Title: N-Acetylhexosamine sulfate

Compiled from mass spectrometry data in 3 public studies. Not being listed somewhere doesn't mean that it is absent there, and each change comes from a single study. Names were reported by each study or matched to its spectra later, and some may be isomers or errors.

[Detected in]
- larva (Danio rerio)	1 study
- HOG cells (Homo sapiens)	1 study
- neutrophils (Homo sapiens)	1 study

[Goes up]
- BAY 2402234 vs DMSO, in IDH1 R132H cells — human HOG oligodendroglioma cells expressing IDH1 R132H — 1.6× (n=8)